== Sorbitol dehydrogenase (CELE_R04B5.5), Caenorhabditis elegans [Q21702] ==

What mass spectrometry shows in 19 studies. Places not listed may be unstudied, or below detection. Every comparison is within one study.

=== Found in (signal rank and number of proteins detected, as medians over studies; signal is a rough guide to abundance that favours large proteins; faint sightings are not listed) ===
- whole animal | no. 1800 of 4700 (4 studies, 800 to 2300)
- whole body | no. 1900 of 5100 (5 studies, 990 to 2800)
- whole organism | no. 1900 of 4500 (5 studies, 1700 to 3000)
- dauer larva | no. 1600 of 3100 (1 study)
- larva | no. 2000 of 3300 (1 study)
- young adult | no. 2600 of 5200 (2 studies, 2500 to 2700)

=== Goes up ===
- added Sip1 vs no added chaperone [insoluble fraction of lysate from non-synchronized hsp-17 deletion Caenorhabditis elegans heated at 37 °C]: 2.1-fold (n=4)
- daf-2(e1370) vs wild type, both at day 15 of adulthood [whole adult C. elegans worms]: 1.9-fold (n=4)
- metformin (100 mM) vs untreated, in wild-type worms [whole wild-type Caenorhabditis elegans worms grown on E. coli]: 1.5-fold (n=3)

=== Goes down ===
- day 6 vs day 0, wild type [insoluble protein aggregates from Caenorhabditis elegans]: 2.1-fold (n=3)
- day 15 vs day 1 of adulthood, wild type [whole adult C. elegans worms]: 2.2-fold (n=4)